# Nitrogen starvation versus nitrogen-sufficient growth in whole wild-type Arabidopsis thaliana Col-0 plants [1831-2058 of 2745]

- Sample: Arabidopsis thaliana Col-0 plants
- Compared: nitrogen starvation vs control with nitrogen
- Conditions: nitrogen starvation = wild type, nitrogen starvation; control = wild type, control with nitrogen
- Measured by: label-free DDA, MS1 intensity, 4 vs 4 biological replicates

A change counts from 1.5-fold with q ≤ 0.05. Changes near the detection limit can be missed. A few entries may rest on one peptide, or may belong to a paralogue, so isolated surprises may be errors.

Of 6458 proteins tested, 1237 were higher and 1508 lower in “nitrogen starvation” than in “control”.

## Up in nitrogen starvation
CYP705A5 (Cytochrome P450 705A5): 1.7×, 4/4 agree; AOC1 (Allene oxide cyclase 1, chloroplastic): 1.7×, 4/4 agree; SRK2I (Serine/threonine-protein kinase SRK2I): 1.7×, 4/4 agree; At4g20840 (Berberine bridge enzyme-like 21): 1.7×, 4/4 agree; At2g34560 (conserved in ciliated species and in the land plants 1): 1.7×, 4/4 agree; AT5G39600.1: 1.7×, 4/4 agree; DRT102 (DNA damage-repair/toleration protein DRT102): 1.7×, 4/4 agree; MTK (Methylthioribose kinase): 1.7×, 4/4 agree; At4g34920 (Phosphatidylinositol-specific phospholipase C X domain-containing protein): 1.7×, 4/4 agree; At3g20940 (cytochrome P450, family 705, subfamily A, polypeptide 30): 1.7×, 4/4 agree; At3g60910 (S-adenosyl-L-methionine-dependent methyltransferases superfamily protein): 1.7×, 4/4 agree; At3g15090 (AT3g15090/K15M2_24): 1.7×, 4/4 agree; RD19A (Cysteine protease RD19A): 1.7×, 4/4 agree; ALDH2C4 (Aldehyde dehydrogenase family 2 member C4): 1.7×, 4/4 agree; AMSH3 (AMSH-like ubiquitin thioesterase 3): 1.7×, 4/4 agree.
PFK5 (ATP-dependent 6-phosphofructokinase 5, chloroplastic): 1.7×, 4/4 agree; NUP1 (Nuclear pore complex protein NUP1): 1.7×, 4/4 agree; RBP47B' (Polyadenylate-binding protein RBP47B'): 1.7×, 4/4 agree; GSTU13 (Glutathione S-transferase U13): 1.7×, 4/4 agree; HEXO1 (Beta-hexosaminidase 1): 1.7×, 4/4 agree; GC6 (Golgin candidate 6): 1.7×, 4/4 agree; SH3P2 (SH3 domain-containing protein 2): 1.7×, 4/4 agree; ACBP4 (Acyl-CoA-binding domain-containing protein 4): 1.7×, 4/4 agree; ndhJ (NAD(P)H-quinone oxidoreductase subunit J, chloroplastic): 1.7×, 4/4 agree; At5g42250 (Alcohol dehydrogenase-like 7): 1.7×, 4/4 agree; AT1G49400.1 (embryo defective 1129): 1.7×, 4/4 agree; LOG2 (Probable E3 ubiquitin-protein ligase LOG2): 1.7×, 4/4 agree; SOT17 (Cytosolic sulfotransferase 17): 1.7×, 4/4 agree; AT1G54380.1: 1.7×, 4/4 agree; TDX (TPR repeat-containing thioredoxin TDX): 1.7×, 4/4 agree.
DRT100 (DNA damage-repair/toleration protein DRT100): 1.7×, 4/4 agree; G6PD6 (Glucose-6-phosphate 1-dehydrogenase 6, cytoplasmic): 1.7×, 4/4 agree; VCL1 (Protein VACUOLELESS1): 1.7×, 4/4 agree; UGT89B1 (Flavonol 3-O-glucosyltransferase UGT89B1): 1.7×, 4/4 agree; VPS53 (Vacuolar protein sorting-associated protein 53 A): 1.7×, 4/4 agree; GDPDL3 (Glycerophosphodiester phosphodiesterase GDPDL3): 1.7×, 4/4 agree; RANGAP2 (RAN GTPase-activating protein 2): 1.7×, 4/4 agree; At5g14710 ((thale cress) hypothetical protein): 1.7×, 4/4 agree; MAM3 (Methylthioalkylmalate synthase 3, chloroplastic): 1.7×, 4/4 agree; UCH3 (Ubiquitin carboxyl-terminal hydrolase 3): 1.7×, 4/4 agree; CYTB5-B (Cytochrome b5 isoform B): 1.7×, 4/4 agree; APX1 (L-ascorbate peroxidase 1, cytosolic): 1.7×, 4/4 agree; At2g15860 (DUF7798 domain-containing protein): 1.7×, 4/4 agree; RABD2B (Ras-related protein RABD2b): 1.7×, 4/4 agree; GDPDL4 (Glycerophosphodiester phosphodiesterase GDPDL4): 1.7×, 4/4 agree.
HIPL1 (HIPL1 protein): 1.7×, 4/4 agree; SLY1 (SEC1 family transport protein SLY1): 1.7×, 4/4 agree; FLA9 (Fasciclin-like arabinogalactan protein 9): 1.7×, 4/4 agree; GPX5 (Probable glutathione peroxidase 5): 1.7×, 4/4 agree; GSTF10 (Glutathione S-transferase F10): 1.7×, 4/4 agree; At1g64760 (Glucan endo-1,3-beta-glucosidase 8): 1.7×, 4/4 agree; At4g21580 (Enoyl reductase (ER) domain-containing protein): 1.7×, 4/4 agree; AT3G06670.2 (PLATINUM SENSITIVE 2 LIKE, Suppressor of MEK 1): 1.7×, 4/4 agree; At5g60530 (Late embryogenesis abundant (LEA) protein-like protein): 1.7×, 4/4 agree; LYM1 (LysM domain-containing GPI-anchored protein 1): 1.7×, 4/4 agree; TPR2 (Topless-related protein 2): 1.7×, 4/4 agree; ARGAH1 (Arginase 1, mitochondrial): 1.7×, 4/4 agree; RANBP1C (Ran-binding protein 1 homolog c): 1.7×, 4/4 agree; ARGAH2 (Arginase 2, chloroplastic/mitochondrial): 1.7×, 4/4 agree; VHA-c''1 (V-type proton ATPase subunit c''1): 1.7×, 4/4 agree.
MSD1 (Superoxide dismutase [Mn] 1, mitochondrial): 1.7×, 4/4 agree; DSP4 (Phosphoglucan phosphatase DSP4, chloroplastic): 1.7×, 4/4 agree; At3g55140 (Pectate lyase): 1.7×, 4/4 agree; At2g28360 (SIT4 phosphatase-associated family protein): 1.7×, 4/4 agree; At3g46280 (Uncharacterized protein At3g46280): 1.7×, 4/4 agree; XTH8 (Probable xyloglucan endotransglucosylase/hydrolase protein 8): 1.7×, 4/4 agree; WPP2 (WPP domain-containing protein 2): 1.7×, 4/4 agree; At1g49140 (NADH dehydrogenase [ubiquinone] 1 beta subcomplex subunit 10-A): 1.7×, 4/4 agree; ACLB-1 (ATP-citrate synthase beta chain protein 1): 1.7×, 4/4 agree; TPS22 (Terpenoid synthase 22): 1.7×, 4/4 agree; CDA1 (Cytidine deaminase 1): 1.7×, 4/4 agree; At5g65750 (2-oxoglutarate dehydrogenase, E1 component): 1.7×, 4/4 agree; TENA_E (Bifunctional TENA-E protein): 1.7×, 4/4 agree; CBR2 (NADH-cytochrome b5 reductase-like protein): 1.7×, 4/4 agree; AAO3 (Abscisic-aldehyde oxidase): 1.7×, 4/4 agree.
At3g04480 (Diphthine--ammonia ligase): 1.7×, 4/4 agree; UGT73C5 (UDP-glycosyltransferase 73C5): 1.7×, 4/4 agree; FLA1 (Fasciclin-like arabinogalactan protein 1): 1.7×, 4/4 agree; At2g39420 (Putative phospholipase): 1.7×, 4/4 agree; SOT16 (Cytosolic sulfotransferase 16): 1.7×, 4/4 agree; PBP1 (PYK10-binding protein 1): 1.7×, 4/4 agree; PEX22 (Peroxisome biogenesis protein 22): 1.7×, 4/4 agree; At2g20940 (DUF1279 domain-containing protein): 1.7×, 4/4 agree; ALA3 (Phospholipid-transporting ATPase 3): 1.7×, 4/4 agree; CYTB5-C (Cytochrome B5 isoform C): 1.7×, 4/4 agree; TOL1 (TOM1-like protein 1): 1.7×, 4/4 agree; PAP9 (Probable plastid-lipid-associated protein 9, chloroplastic): 1.7×, 4/4 agree; AGD9 (Probable ADP-ribosylation factor GTPase-activating protein AGD9): 1.7×, 4/4 agree; At5g40450 (Regulator of bulb biogenesis1): 1.7×, 4/4 agree; METK3 (S-adenosylmethionine synthase 3): 1.7×, 4/4 agree.
At4g14930 ((thale cress) hypothetical protein): 1.7×, 4/4 agree; At1g29670 (GDSL esterase/lipase At1g29670): 1.7×, 4/4 agree; ARI8 (Probable E3 ubiquitin-protein ligase ARI8): 1.7×, 4/4 agree; PER59 (Peroxidase 59): 1.7×, 4/4 agree; UBC23 (Probable ubiquitin-conjugating enzyme E2 23): 1.7×, 4/4 agree; At5g09880 (Splicing factor-like protein): 1.7×, 4/4 agree; PSD3 (Phosphatidylserine decarboxylase proenzyme 3): 1.7×, 4/4 agree; EMB1187 (Probable ethanolamine kinase): 1.7×, 4/4 agree; GSH1 (Glutamate--cysteine ligase, chloroplastic): 1.7×, 4/4 agree; At1g62600 (Flavin-containing monooxygenase FMO GS-OX-like 4): 1.7×, 4/4 agree; At1g05720 (Selenoprotein F): 1.7×, 4/4 agree; At4g28400 (Probable protein phosphatase 2C 58): 1.7×, 4/4 agree; CYTB5-D (Cytochrome B5 isoform D): 1.7×, 4/4 agree; ERD10 (Dehydrin ERD10): 1.7×, 4/4 agree; ACR12 (ACT domain-containing protein ACR12): 1.7×, 4/4 agree.
AT2G46890 (Oxidoreductase): 1.7×, 4/4 agree; At2g18400 (Putative ribosomal protein L6): 1.7×, 4/4 agree; CYP98A3 (Cytochrome P450 98A3): 1.7×, 4/4 agree; DIR14 (Dirigent protein 14): 1.7×, 4/4 agree; AT5G54760.3: 1.7×, 4/4 agree; At4g27740 (Protein yippee-like At4g27740): 1.7×, 4/4 agree; At1g53645 (Uncharacterized protein At1g53645): 1.7×, 4/4 agree; RPT6B (26S proteasome regulatory subunit 8 homolog B): 1.6×, 4/4 agree; At1g69340 ((thale cress) hypothetical protein): 1.6×, 4/4 agree.

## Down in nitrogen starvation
RH24 (DEAD-box ATP-dependent RNA helicase 24): 2.3×, 4/4 agree; rpl36 (Large ribosomal subunit protein bL36c): 2.3×, 4/4 agree; DXO1 (NAD-capped RNA hydrolase DXO1): 2.3×, 4/4 agree; KIN14Q (Kinesin-like protein KIN-14Q): 2.3×, 4/4 agree; At1g35420 (Carboxymethylenebutenolidase homolog): 2.3×, 4/4 agree; TT9 (Protein TRANSPARENT TESTA 9): 2.3×, 4/4 agree; rpl2-A (Large ribosomal subunit protein uL2cz/uL2cy): 2.3×, 4/4 agree; At1g73110 (Ribulose bisphosphate carboxylase/oxygenase activase, chloroplastic): 2.3×, 4/4 agree; At2g31740 (S-adenosyl-L-methionine-dependent methyltransferases superfamily protein): 2.3×, 4/4 agree; petC (Cytochrome b6-f complex iron-sulfur subunit, chloroplastic): 2.3×, 4/4 agree; RPL18 (Large ribosomal subunit protein uL18c): 2.3×, 4/4 agree; MAP1D (Methionine aminopeptidase 1D, chloroplastic/mitochondrial): 2.3×, 4/4 agree; FBA2 (Fructose-bisphosphate aldolase 2, chloroplastic): 2.3×, 4/4 agree.
RLP16 (Putative receptor-like protein 16): 2.3×, 4/4 agree; At1g26460 (Pentatricopeptide repeat-containing protein At1g26460, mitochondrial): 2.3×, 4/4 agree; PSBO2 (Oxygen-evolving enhancer protein 1-2, chloroplastic): 2.3×, 4/4 agree; CEQORH (Chloroplast envelope quinone oxidoreductase homolog): 2.2×, 4/4 agree; HDT2 (Histone deacetylase HDT2): 2.2×, 4/4 agree; UBL5 (Ubiquitin-like protein 5): 2.2×, 4/4 agree; CKL3 (Casein kinase 1-like protein 3): 2.2×, 4/4 agree; At1g48200 (At1g48200): 2.2×, 4/4 agree; At1g16790 (At1g16790): 2.2×, 3/3 agree; At3g21215 (RRM domain-containing protein): 2.2×, 4/4 agree; CPN10-1 (10 kDa chaperonin 1, chloroplastic): 2.2×, 4/4 agree; ILK1 (Integrin-linked protein kinase 1): 2.2×, 3/3 agree; ATTI4 (Defensin-like protein 196): 2.2×, 4/4 agree.
PID (Protein kinase PINOID): 2.2×, 4/4 agree; CSP41A (Chloroplast stem-loop binding protein of 41 kDa a, chloroplastic): 2.2×, 4/4 agree; HISN1A (ATP phosphoribosyltransferase 1, chloroplastic): 2.2×, 4/4 agree; PPD2 (PsbP domain-containing protein 2, chloroplastic): 2.2×, 4/4 agree; ALIS1 (ALA-interacting subunit 1): 2.2×, 4/4 agree; SOT11 (Cytosolic sulfotransferase 11): 2.2×, 3/3 agree; FTSH5 (ATP-dependent zinc metalloprotease FTSH 5, chloroplastic): 2.2×, 4/4 agree; AT1G15820.1 (light harvesting complex photosystem II subunit 6): 2.2×, 4/4 agree; IBR5 (Protein-tyrosine-phosphatase IBR5): 2.2×, 3/3 agree; DHS2 (Phospho-2-dehydro-3-deoxyheptonate aldolase 2, chloroplastic): 2.2×, 4/4 agree; RS31 (Serine/arginine-rich splicing factor RS31): 2.2×, 4/4 agree; At4g04180 (P-loop containing nucleoside triphosphate hydrolases superfamily protein): 2.2×, 4/4 agree; At2g36835 ((thale cress) hypothetical protein): 2.2×, 4/4 agree.
PIP2-6 (Probable aquaporin PIP2-6): 2.2×, 4/4 agree; At3g47070 (Uncharacterized protein At3g47070): 2.2×, 4/4 agree; GLN2 (Glutamine synthetase, chloroplastic/mitochondrial): 2.2×, 4/4 agree; AT5G08540.1: 2.2×, 4/4 agree; NIFU2 (NifU-like protein 2, chloroplastic): 2.2×, 4/4 agree; SDH (Sorbitol dehydrogenase): 2.2×, 4/4 agree; At1g07940 (Elongation factor 1-alpha): 2.2×, 4/4 agree; At5g20140 (haem-binding protein 5): 2.2×, 4/4 agree; At1g09390 (GDSL esterase/lipase At1g09390): 2.2×, 4/4 agree; DRT112 (Plastocyanin major isoform, chloroplastic): 2.2×, 4/4 agree; At4g00530 (Uncharacterized protein): 2.2×, 2/2 agree; PSAG (Photosystem I reaction center subunit V, chloroplastic): 2.2×, 4/4 agree; ARPC2A (Actin-related protein 2/3 complex subunit 2A): 2.2×, 2/2 agree.
RPL10A (Large ribosomal subunit protein uL16z): 2.2×, 4/4 agree; NDB1 (External alternative NAD(P)H-ubiquinone oxidoreductase B1, mitochondrial): 2.2×, 4/4 agree; APP2 (Aminopeptidase P2): 2.2×, 4/4 agree; LHCB2.1 (Chlorophyll a-b binding protein 2.1, chloroplastic): 2.2×, 4/4 agree; AKHSDH2 (Bifunctional aspartokinase/homoserine dehydrogenase 2, chloroplastic): 2.2×, 4/4 agree; At1g68590 (Small ribosomal subunit protein cS23z): 2.2×, 4/4 agree; RP1 (Pyruvate, phosphate dikinase regulatory protein 1, chloroplastic): 2.2×, 4/4 agree; NRPB8B (DNA-directed RNA polymerases II, IV and V subunit 8B): 2.2×, 4/4 agree; TON1B (Protein TONNEAU 1b): 2.2×, 4/4 agree; AT1G09180.1 (SECRETION-ASSOCIATED RAS 1, secretion-associated RAS super family 1): 2.2×, 4/4 agree; TIM13 (Mitochondrial import inner membrane translocase subunit TIM13): 2.2×, 4/4 agree; CCR4-1 (Carbon catabolite repressor protein 4 homolog 1): 2.2×, 4/4 agree; AIR9 (187-kDa microtubule-associated protein AIR9): 2.2×, 4/4 agree.
ADT1 (Arogenate dehydratase/prephenate dehydratase 1, chloroplastic): 2.2×, 4/4 agree; At4g24340 (At4g24340): 2.2×, 4/4 agree; G6PD1 (Glucose-6-phosphate 1-dehydrogenase 1, chloroplastic): 2.2×, 4/4 agree; MAA3 (Probable helicase MAGATAMA 3): 2.2×, 4/4 agree; BSD2 (Protein BUNDLE SHEATH DEFECTIVE 2, chloroplastic): 2.2×, 4/4 agree; KIN13B (Kinesin-like protein KIN-13B): 2.2×, 4/4 agree; RPL15 (Large ribosomal subunit protein uL15c): 2.2×, 4/4 agree; PAP4 (Purple acid phosphatase 4): 2.2×, 4/4 agree; At3g08740 (Elongation factor P (EF-P) family protein): 2.2×, 4/4 agree; At4g29670 (Thioredoxin-like 2-2, chloroplastic): 2.1×, 4/4 agree; At4g13500 (At4g13500): 2.1×, 4/4 agree; AT5G42070.1: 2.1×, 4/4 agree; RSA1 (Protein SHORT ROOT IN SALT MEDIUM 1): 2.1×, 4/4 agree.
AL4 (PHD finger protein ALFIN-LIKE 4): 2.1×, 4/4 agree; HPR (Glycerate dehydrogenase HPR, peroxisomal): 2.1×, 4/4 agree; RBP47A (Polyadenylate-binding protein RBP47A): 2.1×, 4/4 agree; RPP3A (Large ribosomal subunit protein P3z): 2.1×, 4/4 agree; ABCI6 (ABC transporter I family member 6, chloroplastic): 2.1×, 4/4 agree; rps15 (Small ribosomal subunit protein uS15c): 2.1×, 4/4 agree; ndhH (NAD(P)H-quinone oxidoreductase subunit H, chloroplastic): 2.1×, 4/4 agree; At1g52810 (2-oxoglutarate (2OG) and Fe(II)-dependent oxygenase superfamily protein): 2.1×, 4/4 agree; At1g33780 (Electron transporter, putative (DUF179)): 2.1×, 4/4 agree; STR2 (Thiosulfate/3-mercaptopyruvate sulfurtransferase 2): 2.1×, 4/4 agree; MIRO1 (Mitochondrial Rho GTPase 1): 2.1×, 4/4 agree; At5g15980 (Small ribosomal subunit protein mS81 (rPPR8)): 2.1×, 4/4 agree; LTP5 (Non-specific lipid-transfer protein 5): 2.1×, 4/4 agree.
TAF15B (Transcription initiation factor TFIID subunit 15b): 2.1×, 4/4 agree; At5g35180 (ENHANCED DISEASE RESISTANCE protein (DUF1336)): 2.1×, 3/3 agree; At5g64830 (Programmed cell death protein 2 C-terminal domain-containing protein): 2.1×, 4/4 agree; RFC4 (Replication factor C subunit 4): 2.1×, 4/4 agree; At4g01870 (TolB protein-like protein): 2.1×, 4/4 agree; At4g37300 (maternal effect embryo arrest 59): 2.1×, 4/4 agree; SDF2 (Stromal cell-derived factor 2-like protein): 2.1×, 4/4 agree; NUP93A (Nuclear pore complex protein NUP93A): 2.1×, 3/3 agree; At2g40290 (Eukaryotic translation initiation factor 2 subunit alpha homolog): 2.1×, 4/4 agree; RAF1.1 (Rubisco accumulation factor 1.1, chloroplastic): 2.1×, 4/4 agree; AT2G34430.1 (light-harvesting chlorophyll-protein complex II subunit B1, LIGHT-HARVESTING CHLOROPHYLL-PROTEIN COMPLEX II SUBUNIT B1): 2.1×, 4/4 agree; TOM5 (Mitochondrial import receptor subunit TOM5 homolog): 2.1×, 4/4 agree; At3g62920 ((thale cress) hypothetical protein): 2.1×, 4/4 agree.
HCAR (7-hydroxymethyl chlorophyll a reductase, chloroplastic): 2.1×, 4/4 agree; At3g58610 (Ketol-acid reductoisomerase, chloroplastic): 2.1×, 4/4 agree; FPP4 (Filament-like plant protein 4): 2.1×, 4/4 agree; accD (Acetyl-coenzyme A carboxylase carboxyl transferase subunit beta, chloroplastic): 2.1×, 4/4 agree; ACX1.2 (Putative peroxisomal acyl-coenzyme A oxidase 1.2): 2.1×, 4/4 agree; At3g01130 (ATP synthase E chain): 2.1×, 4/4 agree; At1g68730 (DNL-type domain-containing protein): 2.1×, 2/2 agree; AVPL1 (Pyrophosphate-energized membrane proton pump 2): 2.1×, 4/4 agree; PER34 (Peroxidase 34): 2.1×, 4/4 agree; MORF1 (Multiple organellar RNA editing factor 1, mitochondrial): 2.1×, 4/4 agree.